**Prkx, cAMP-dependent protein kinase catalytic subunit PRKX in Mus musculus [Q922R0]**

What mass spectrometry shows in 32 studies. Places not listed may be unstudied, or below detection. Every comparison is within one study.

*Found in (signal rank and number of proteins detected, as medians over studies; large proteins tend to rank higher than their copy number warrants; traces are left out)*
* bone marrow-derived dendritic cells: #1600 of 2600 (1 study)
* bone marrow-derived dendritic cells (Mus musculus with Murine coronavirus): #1600 of 2600 (1 study)
* mini-oocytes: #3300 of 6000 (1 study)
* bone marrow-derived macrophages: #3500 of 6300 (5 studies, 2300 to 3900)
* T cells: #3500 of 6100 (1 study)
* BV-2 cells: #4200 of 8100 (1 study)
* B16-F10 cells: #4000 of 7400 (1 study)
* spermatocytes: #4100 of 7000 (1 study)
* CD8+ T cells: #3900 of 6500 (1 study)
* lung fibroblasts: #4200 of 7100 (1 study)
* spinal cord macrophages: #5000 of 8400 (1 study)
* RAW264.7 cells: #4300 of 6200 (1 study)
* spleen: #5200 of 8400 (2 studies, 5000 to 5300)
* microglia: #5200 of 7400 (1 study)
* kidney glomerulus: #6000 of 8800 (1 study)

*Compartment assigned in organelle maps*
* plasma membrane (UniProt gives cytoplasm and nucleus): E14TG2a cells

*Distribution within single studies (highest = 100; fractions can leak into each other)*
* BV-2 cells 100, cultured microglia 22, microglia 3

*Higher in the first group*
* splenic CD23+ B cells from mice, purified and stimulated in vitro; TLR9 ligand added vs none, in wild-type B cells stimulated with anti-IgM and anti-CD40: 1.7-fold (n=4)
* splenic CD23+ B cells from mice, purified and stimulated in vitro; TLR9 ligand added vs none, in Rock1 knockout B cells stimulated with anti-IgM and anti-CD40: 1.6-fold (n=4)
* mouse CD8 T cells activated and expanded in culture for 8 days; Dot1l knockout vs wild type: 1.8-fold (n=4)
* primary hepatocytes isolated from mouse liver, cultured; Lrrc58 siRNA B vs scramble siRNA: 1.3-fold (n=5)
* mouse kidney medullary (KM) cells; ethanol vs untreated, in Bbs4 knockout cells: quantified only in Bbs4 KO EtOH (n=3)
* macrophages differentiated in culture from mouse Hoxb8 progenitors with M-CSF; LPS (100 ng/ml, 24 h) vs untrained: 1.8-fold (n=4)
* macrophages differentiated in culture from mouse Hoxb8 progenitors with M-CSF; poly(I:C) (10 µg/ml, 24 h) vs untrained: 1.6-fold (n=4)
* cultured primary mouse mast cells; IgE and IL-4 vs untreated: 1.5-fold (n=4)
* pancreas of mice; cerulein-induced acute pancreatitis vs sham: quantified only in AP (n=6)
* phagosomes isolated from RAW264.7 mouse macrophages; IFN-γ activation vs resting: quantified only in IFN-γ (n=3)

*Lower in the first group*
* primary B cells from mouse lymph nodes, activated in culture; LPS + IL-4 stimulation vs naive: quantified only in naive (n=3)
* primary B cells from mouse lymph nodes; activated vs naive: 1.6-fold (n=3)
* CD19+ B cells sorted from lymph nodes of adult C57BL/6 mice; LPS and IL-4 (24 h) vs naive: 1.9-fold (n=3)
* B cells purified from lymph nodes of adult C57BL/6 mice; anti-CD40 (40 h) vs naive: 2.5-fold (n=3)
* B cells purified from lymph nodes of adult C57BL/6 mice; anti-CD40 + IL-4 (40 h) vs naive: 2.9-fold (n=3)
* B cells purified from lymph nodes of adult C57BL/6 mice; anti-IgM + anti-CD40 (40 h) vs naive: 3.7-fold (n=3)
* B cells purified from lymph nodes of adult C57BL/6 mice; anti-IgM + anti-CD40 + IL-4 (40 h) vs naive: 2.2-fold (n=3)
* B cells purified from lymph nodes of adult C57BL/6 mice; anti-IgM + IL-4 (40 h) vs naive: 2.4-fold (n=3)
* CD8+ T cells from wild-type mice; CD3/CD28 stimulation for 48 h vs not stimulated, Foxk1 knockout: 2-fold (n=4)
* EpCAM+ colonic epithelial cells sorted from distal colon of C57BL/6 mice; wild-type C. rodentium-attached cells (6 dpi) vs uninfected: 1.9-fold (n=3)
* EpCAM+ colonic epithelial cells sorted from distal colon of C57BL/6 mice; CRM12 C. rodentium-attached cells (6 dpi) vs uninfected: 1.5-fold (n=3)
* in vitro activated cytotoxic T lymphocytes from mouse, maintained in IL-2; Usp30 knockout vs wild type, IL-2 maintained: 1.7-fold (n=4)
* in vitro activated cytotoxic T lymphocytes from mouse, maintained in IL-2; cycloheximide vs none, during 4.5 h anti-CD3 restimulation, Usp30 knockout: 1.6-fold (n=4)
* sorted male germ cells from mouse testis; zygotene vs leptotene spermatocytes: 4.3-fold (n=3)
* subcutaneous white adipose tissue of male C57BL/6J mice; cold (5 °C) vs thermoneutral (30 °C), 3 weeks: 1.5-fold (n=5)